EFP1, Organellar elongation factor P in Chlamydomonas reinhardtii

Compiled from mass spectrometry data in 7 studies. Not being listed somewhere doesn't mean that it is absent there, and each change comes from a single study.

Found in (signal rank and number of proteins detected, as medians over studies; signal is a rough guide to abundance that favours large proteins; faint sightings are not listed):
- cultured cells; no. 610 of 2400 (6 studies, 180 to 1000)

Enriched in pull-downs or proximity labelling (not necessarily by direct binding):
- HA-tagged uL5 pull-down (chloramphenicol) vs untagged control pull-down [anti-HA pull-downs from Chlamydomonas reinhardtii cells]: 12-fold (n=3)
- HA-tagged uS3 pull-down (chloramphenicol) vs wild-type untagged control pull-down [anti-HA pull-downs from Chlamydomonas reinhardtii cells]: 17-fold (n=3)

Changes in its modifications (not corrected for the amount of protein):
- T173 phosphorylation (CHLRE_16g691000v5): high light for 24 h vs normal light [Chlamydomonas reinhardtii cells grown photoautotrophically in TP medium (strains CC-124, CC-125 and CC-4375 IFT46::YFP)]: 3.2-fold higher (n=12)